## LOC_Os11g06750 – Os11g0168200 protein, Oryza sativa

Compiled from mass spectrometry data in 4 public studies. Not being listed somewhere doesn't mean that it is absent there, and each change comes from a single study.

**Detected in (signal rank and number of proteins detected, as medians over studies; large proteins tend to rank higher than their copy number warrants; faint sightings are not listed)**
* cultured cells [no. 68 of 1900 (1 study)]
* leaf (Oryza sativa with Magnaporthe oryzae) [no. 150 of 2300 (1 study)]
* seed [no. 300 of 6000 (1 study)]
* leaf [no. 670 of 5400 (2 studies, 120 to 1200)]
* anther [no. 1100 of 2000 (1 study)]

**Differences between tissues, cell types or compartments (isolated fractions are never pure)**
* Oryza sativa | seed vs leaf | 5.7-fold higher (n=3)